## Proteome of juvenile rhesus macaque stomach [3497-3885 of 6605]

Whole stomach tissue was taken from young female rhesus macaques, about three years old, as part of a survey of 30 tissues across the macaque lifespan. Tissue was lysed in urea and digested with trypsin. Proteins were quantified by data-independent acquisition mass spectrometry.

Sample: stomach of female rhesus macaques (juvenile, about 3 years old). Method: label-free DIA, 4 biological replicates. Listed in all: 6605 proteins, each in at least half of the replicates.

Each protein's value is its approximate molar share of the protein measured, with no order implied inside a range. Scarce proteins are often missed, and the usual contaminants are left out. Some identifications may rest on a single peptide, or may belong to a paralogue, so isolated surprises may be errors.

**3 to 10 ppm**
gene or accession	name
A0A0H4LDW6	Immunglobulin light chain variable region
A0A1D5Q0H3	
A0A1D5Q193	
A0A1D5Q207	
A0A1D5Q3N0	
A0A1D5Q4H9	
A0A1D5Q579	
A0A1D5Q602	
A0A1D5Q7V1	
A0A1D5Q8X5	
A0A1D5Q8Z2	
A0A1D5QAW8	
A0A1D5QDY6	
A0A1D5QHZ2	
A0A1D5QIS1	
A0A1D5QKZ2	
A0A1D5QNT4	
A0A1D5QNT8	
A0A1D5QQI2	
A0A1D5QQR2	
A0A1D5QTJ7	
A0A1D5QU54	
A0A1D5QUH2	
A0A1D5QW16	
A0A1D5QW34	
A0A1D5QWW6	
A0A1D5QZC0	
A0A1D5QZS0	
A0A1D5R057	
A0A1D5R2R5	
A0A1D5R3J1	
A0A1D5R5B2	
A0A1D5R5K9	
A0A1D5R698	
A0A1D5R749	
A0A1D5R7Q3	
A0A1D5RAI3	
A0A1D5RCP6	
A0A1D5RDG2	
A0A1D5RF19	
A0A1D5RGK0	
A0A1D5RHL4	
A0A1D5RK71	
A1BG	Alpha-1-B glycoprotein
AARS2	Alanine--tRNA ligase
ABAT	4-aminobutyrate aminotransferase
ABCA8	ATP binding cassette subfamily A member 8
ABCF2	ATP binding cassette subfamily F member 2
ABLIM1	Actin binding LIM protein 1
ABR	Active breakpoint cluster region-related protein
ACAP2	Arf-GAP with coiled-coil, ANK repeat and PH domain-containing protein
ACSF3	Malonate--CoA ligase ACSF3, mitochondrial
ADI1	Acireductone dioxygenase
AEBP1	Adipocyte enhancer-binding protein 1
AGA	N(4)-(Beta-N-acetylglucosaminyl)-L-asparaginase
AGFG1	Arf-GAP domain and FG repeat-containing protein 1
AGPS	Alkylglycerone-phosphate synthase
AKAP1	A-kinase anchor protein 1, mitochondrial
AKT1	RAC-alpha serine/threonine-protein kinase
AP1G2	AP-1 complex subunit gamma
AP3M2	AP-3 complex subunit mu-2
AQR	RNA helicase aquarius
ARMCX1	Armadillo repeat containing X-linked 1
ARMCX3	Armadillo repeat-containing X-linked protein 3
ASCC3	Activating signal cointegrator 1 complex subunit 3
ASNS	Asparagine synthetase [glutamine-hydrolyzing]
ATAD1	Outer mitochondrial transmembrane helix translocase
ATE1	Arginyl-tRNA--protein transferase 1
ATP6AP2	Renin receptor
ATP8B1	Phospholipid-transporting ATPase
ATP9A	Phospholipid-transporting ATPase
ATRX	Transcriptional regulator ATRX
ATXN2L	Ataxin 2 like
BCAT1	Branched-chain-amino-acid aminotransferase
BCCIP	BRCA2 and CDKN1A interacting protein
BID	BH3-interacting domain death agonist
C12H2orf76	Chromosome 12 C2orf76 homolog
C12orf23	Transmembrane protein 263
C16H17orf49	BPTF-associated chromatin complex component 1
C1QB	Complement C1q B chain
C8B	Complement component C8 beta chain
CA14	carbonic anhydrase
CARTPT	Cocaine- and amphetamine-regulated transcript protein
CCDC50	Coiled-coil domain containing 50
CDH17	Cadherin-17
CDK13	Cyclin dependent kinase 13
CDK6	cyclin-dependent kinase
CGGBP1	CGG triplet repeat-binding protein 1
CHCHD7	Coiled-coil-helix-coiled-coil-helix domain-containing protein 7
CHDH	Choline dehydrogenase
CLYBL	Citramalyl-CoA lyase, mitochondrial
CNPY4	Canopy FGF signaling regulator 4
COL4A5	Collagen type IV alpha 5 chain
COMMD10	COMM domain containing 10
COMMD7	COMM domain containing 7
COMMD9	COMM domain containing 9
COPS5	COP9 signalosome complex subunit 5
CORO7	Coronin
COX11	Cytochrome c oxidase assembly protein COX11, mitochondrial
CREBBP	histone acetyltransferase
CSNK1D	non-specific serine/threonine protein kinase
CTCF	Transcriptional repressor CTCF
CUL1	Cullin 1
CXCL13	C-X-C motif chemokine
CYP20A1	Cytochrome P450 family 20 subfamily A member 1
DAPK3	non-specific serine/threonine protein kinase
DCAF8	Peroxisomal biogenesis factor 19
DCUN1D1	DCN1-like protein
DENND10	DENN domain containing 10
DHODH	Haptoglobin
DHX29	ATP-dependent RNA helicase DHX29
DIAPH2	Diaphanous related formin 2
DNMT1	DNA (cytosine-5)-methyltransferase
DOCK10	Dedicator of cytokinesis 10
DOCK2	Dedicator of cytokinesis 2
DOCK6	Dedicator of cytokinesis 6
DPP7	Dipeptidyl peptidase 2
DTD2	D-aminoacyl-tRNA deacylase 2
DYSF	Dysferlin
EFEMP2	EGF-containing fibulin-like extracellular matrix protein 2
EGK_00472	Protein 4.1
EGK_03515	Tyrosine--tRNA ligase
EGK_04344	Acetoacetyl-CoA synthetase
EGK_05038	Cleavage and polyadenylation specificity factor subunit 3
EGK_05260	Ladinin-1
EGK_06622	E3 ubiquitin-protein ligase TRIM21
EGK_07184	1-acyl-sn-glycerol-3-phosphate acyltransferase
EGK_08545	TOM1-like protein 1
EGK_08755	Cytochrome c oxidase assembly factor 3
EGK_09122	Fatty acid synthase
EGK_10312	Hexosyltransferase
EGK_10425	Nucleoside diphosphate-linked moiety X motif 19, mitochondrial
EGK_10696	IRG-type G domain-containing protein
EGK_13191	1-acyl-sn-glycerol-3-phosphate acyltransferase gamma
EGK_13616	General transcription factor II-I
EGK_14678	Phostensin
EGK_16080	Peptidyl-prolyl cis-trans isomerase
EGK_16371	OTU deubiquitinase with linear linkage specificity
EGK_16541	Neurolysin, mitochondrial
EGK_18863	Transforming acidic coiled-coil-containing protein C-terminal domain-containing protein
EGK_18995	Armadillo repeat-containing protein 1
EGK_19708	Catechol O-methyltransferase domain-containing protein 1
EGK_19873	Uncharacterized protein
EGK_21345	Ig-like domain-containing protein
EMC3	ER membrane protein complex subunit 3
ENPP1	Ectonucleotide pyrophosphatase/phosphodiesterase family member 1
ENPP4	Bis(5'-adenosyl)-triphosphatase ENPP4
EPM2AIP1	EPM2A interacting protein 1
ERG28	Ergosterol biosynthesis 28 homolog
EXOC1	Exocyst complex component 1
EXOC5	Exocyst complex component 5
F6QYY5	
F6R8Q0	
F6T381	
F6TVW3	
F6UMF0	
F6V343	
F6V4I5	
F6VKS2	
F6W898	
F6YPE2	
F7A818	
F7B2W8	
F7B9X6	
F7BA50	
F7C5U8	
F7DDD4	
F7EBS1	
F7G2K5	
F7GBC7	
F7GFR4	
F7GSN5	
F7GVN8	
F7H2U3	
F7H9G5	
F7HGX9	
F7HIK9	
F7HJI6	
F7HN41	
FA2H	Fatty acid 2-hydroxylase
FAM162A	Protein FAM162A
FEN1	Flap endonuclease 1
FGF2	Fibroblast growth factor
FHIP2B	FHF complex subunit HOOK interacting protein 2B
FLT1	Vascular endothelial growth factor receptor 1
FN3KRP	protein-ribulosamine 3-kinase
FNDC3B	Fibronectin type III domain-containing protein 3B
FOXK1	Forkhead box protein K1
FRG1	Protein FRG1
FSIP2	Fibrous sheath interacting protein 2
G7MIC8	
G7N6Y5	Glycerol-3-phosphate dehydrogenase [NAD(+)]
GALNT2	Polypeptide N-acetylgalactosaminyltransferase
GALT	Galactose-1-phosphate uridylyltransferase
GGCT	Gamma-glutamylcyclotransferase
GGT1	Gamma-glutamyltransferase 1
GGT5	Glutathione hydrolase 5 proenzyme
GIMAP8	GTPase IMAP family member 8
GIT1	GIT ArfGAP 1
GNB4	G protein subunit beta 4
GPR89A	G protein-coupled receptor 89A
GPT2	alanine transaminase
GRN	Progranulin
GSDMD	Gasdermin D
GYS2	Glycogen [starch] synthase
H9FPV3	
H9FWB0	
H9H4U1	Ig-like domain-containing protein
HINT3	Adenosine 5'-monophosphoramidase HINT3
HNRNPLL	Heteroous nuclear ribonucleoprotein L like
HTRA1	Serine protease HTRA1
I0FV76	
IMPDH1	Inosine-5'-monophosphate dehydrogenase
INF2	Inverted formin-2
INTS2	Integrator complex subunit 2
INTS7	Integrator complex subunit 7
ISLR	Immunoglobulin superfamily containing leucine-rich repeat protein
ITGAM	Integrin subunit alpha M
ITGB5	Integrin beta
KDM1A	Lysine-specific histone demethylase
LAMC2	Laminin subunit gamma-2
LETMD1	LETM1 domain-containing protein 1 isoform 1
LIMD1	LIM domain-containing protein 1
LMCD1	LIM and cysteine-rich domains protein 1
LOC100425060	Single Ig IL-1-related receptor
LOC106996453	Aldo-keto reductase family 1 member B10
LRRFIP2	Leucine-rich repeat flightless-interacting protein 2
LSM14A	LSM14A mRNA processing body assembly factor
LUC7L3	Luc7-like protein
MACF1	Microtubule-actin cross-linking factor 1 isoform a
MAIP1	Matrix AAA peptidase interacting protein 1
MAN1B1	alpha-1,2-Mannosidase
MAP2K2	Dual specificity mitogen-activated protein kinase kinase 2
MAP2K4	Dual specificity mitogen-activated protein kinase kinase 4
MAP4K4	non-specific serine/threonine protein kinase
MAPK14	Mitogen-activated protein kinase 14
MASP2	Mannan-binding lectin serine protease 2
MCAT	Malonyl-CoA-acyl carrier protein transacylase, mitochondrial
MCM4	DNA replication licensing factor MCM4
MECR	Enoyl-[acyl-carrier-protein] reductase, mitochondrial
MICU1	Calcium uptake protein 1, mitochondrial
MIPEP	Mitochondrial intermediate peptidase
MLYCD	Malonyl-CoA decarboxylase, mitochondrial
MON2	Protein MON2 homolog
MOXD1	DBH-like monooxygenase protein 1
MPC1	Mitochondrial pyruvate carrier
MPO	Myeloperoxidase
MPP1	55 kDa erythrocyte membrane protein
MRPL47	Large ribosomal subunit protein uL29m
MRPL49	Large ribosomal subunit protein mL49
MRPS22	Mitochondrial ribosomal protein S22
MRPS26	Small ribosomal subunit protein mS26
MRPS31	Small ribosomal subunit protein mS31
MRPS33	Small ribosomal subunit protein mS33
MRPS6	Small ribosomal subunit protein bS6m
MTCH1	Mitochondrial carrier homolog 1
MTHFD2	Tetrahydrofolate dehydrogenase/cyclohydrolase NAD(P)-binding domain-containing protein
MTMR6	Myotubularin related protein 6
MUC5B	Mucin 5B, oligomeric mucus/gel-forming
NAT10	RNA cytidine acetyltransferase
NBEAL2	Neurobeachin-like protein 2
NCAPD2	Condensin complex subunit 1
ND4	NADH-ubiquinone oxidoreductase chain 4
NDUFAF2	Mimitin, mitochondrial
NFIC	Nuclear factor 1
NMD3	60S ribosomal export protein NMD3
NMI	N-myc and STAT interactor
NOLC1	Nucleolar and coiled-body phosphoprotein 1
NUB1	NEDD8 ultimate buster 1
NUP153	Nuclear pore complex protein Nup153
NUP155	Nuclear pore complex protein Nup155
NUP37	Nucleoporin Nup37
OASL	2'-5'-oligoadenylate synthetase like
OGT	UDP-N-acetylglucosamine--peptide N-acetylglucosaminyltransferase 110 kDa subunit
OSBPL2	Oxysterol-binding protein
OXR1	Oxidation resistance protein 1
PAOX	Peroxisomal N(1)-acetyl-spermine/spermidine oxidase
PARP14	Poly [ADP-ribose] polymerase
PARS2	Probable proline--tRNA ligase, mitochondrial
PCIF1	mRNA (2'-O-methyladenosine-N(6)-)-methyltransferase
PCMTD1	Protein-L-isoaspartate O-methyltransferase domain-containing protein 1
PDZD11	PDZ domain-containing protein 11
PICK1	PRKCA-binding protein
PITRM1	Presequence protease, mitochondrial
PLSCR4	Phospholipid scramblase
PODXL	Podocalyxin
POGLUT1	Protein O-glucosyltransferase 1
PPAT	Amidophosphoribosyltransferase
PPM1F	Protein phosphatase 1F
PPP1CC	Serine/threonine-protein phosphatase
PPP6C	Serine/threonine-protein phosphatase
PPWD1	Peptidylprolyl isomerase domain and WD repeat-containing protein 1
PRKRA	Protein activator of interferon induced protein kinase EIF2AK2
PRPF3	U4/U6 small nuclear ribonucleoprotein Prp3
PSMD10	26S proteasome non-ATPase regulatory subunit 10
PTGES3L	Alanyl-tRNA editing protein Aarsd1
PTGFRN	Prostaglandin F2 receptor negative regulator
PTP4A2	protein-tyrosine-phosphatase
PTRHD1	peptidyl-tRNA hydrolase
QPRT	Nicotinate-nucleotide pyrophosphorylase [carboxylating]
R3HCC1	R3H domain and coiled-coil containing 1
RABGGTA	Geranylgeranyl transferase type-2 subunit alpha
RAD54L2	Helicase ARIP4
RAE1	Rae1 protein homolog
RALBP1	RalA-binding protein 1
RALGAPA2	Ral GTPase activating protein catalytic subunit alpha 2
RAP1GAP	RAP1 GTPase activating protein
RAP2A	Ras-related protein Rap-2
RBM15	RNA-binding protein 15
RCL1	RNA 3'-terminal phosphate cyclase-like protein
RMND1	Required for meiotic nuclear division 1 homolog
RRP9	U3 small nucleolar RNA-interacting protein 2
S100B	Protein S100
SAP30BP	SAP30 binding protein
SBF1	SET binding factor 1
SCAMP1	Secretory carrier-associated membrane protein
SCGN	Secretagogin
SCPEP1	Carboxypeptidase
SCRN3	Secernin 3
SCYL1	N-terminal kinase-like protein
SEH1L	Nucleoporin SEH1
SEPSECS	O-phosphoseryl-tRNA(Sec) selenium transferase
SERPINA6	Corticosteroid-binding globulin
SERPINF2	Serpin family F member 2
SETD7	Histone-lysine N-methyltransferase SETD7
SF3B5	Splicing factor 3B subunit 5
SFXN2	Sidoreflexin
SH2D4A	SH2 domain containing 4A
SLC27A1	Arachidonate--CoA ligase
SLC4A4	Anion exchange protein
SLC7A1	High affinity cationic amino acid transporter 1
SMARCA1	SWI/SNF related, matrix associated, actin dependent regulator of chromatin, subfamily a, member 1
SMARCC1	SWI/SNF related, matrix associated, actin dependent regulator of chromatin subfamily c member 1
SMPD1	Sphingomyelin phosphodiesterase
SNCG	Gamma-synuclein
SPAG9	C-Jun-amino-terminal kinase-interacting protein 4
SPARC	SPARC
SPNS1	Protein spinster homolog 1
ST14	matriptase
ST3GAL4	CMP-N-acetylneuraminate-beta-galactosamide-alpha-2,3-sialyltransferase 4
STK4	Serine/threonine-protein kinase 4
STON1	Stonin-1
STX17	Syntaxin-17
STXBP6	Syntaxin-binding protein 6
SUN1	Sad1 and UNC84 domain containing 1
TAOK1	non-specific serine/threonine protein kinase
TBC1D10B	Septin-1
TBC1D24	N-acetylglucosamine-6-phosphate deacetylase
TBCK	TBC1 domain containing kinase
TFCP2	Transcription factor CP2
TFRC	Transferrin receptor protein 1
THG1L	tRNA(His) guanylyltransferase
THOC3	THO complex subunit 3
THUMPD1	THUMP domain-containing protein 1
TIMM10B	Mitochondrial import inner membrane translocase subunit
TIMP1	Metalloproteinase inhibitor 1
TOM1	Target of myb1 membrane trafficking protein
TPPP	Tubulin polymerization-promoting protein
TRIM47	E3 ubiquitin-protein ligase TRIM47
TRIP13	Pachytene checkpoint protein 2 homolog
TRIP4	Activating signal cointegrator 1
TRIP6	Thyroid hormone receptor interactor 6
TTC39B	Tetratricopeptide repeat protein 39B
UBA5	Ubiquitin-like modifier-activating enzyme 5
UBAP2L	Ubiquitin associated protein 2 like
UBE2A	E2 ubiquitin-conjugating enzyme
UBE2Q2	F-box only protein 22 isoform a
UBE2R2	E2 ubiquitin-conjugating enzyme
UBE3A	Ubiquitin-protein ligase E3A
UBL4A	Ubiquitin like 4A
UBQLN4	Ubiquilin-4
VAC14	Protein VAC14 homolog
VNN2	Vanin 2
VPS26C	Vacuolar protein sorting-associated protein 26C
VPS52	Vacuolar protein sorting-associated protein 52 homolog
VRK1	Serine/threonine-protein kinase VRK1
VTI1B	Vesicle transport through interaction with t-SNAREs 1B
VWA8	von Willebrand factor A domain-containing protein 8
WAS	Actin nucleation-promoting factor WAS
WASHC3	WASH complex subunit 3
WBP2	WW domain binding protein 2
WDR18	WD repeat-containing protein 18
WDR5	WD repeat domain 5
YTHDC1	YTH domain-containing family protein
YTHDF3	YTH domain-containing family protein
ZBED1	Polyprenol dehydrogenase
ZNF514	Small ribosomal subunit protein uS5m
ZPR1	Zinc finger protein ZPR1
ZYG11B	Zyg-11 family member B, cell cycle regulator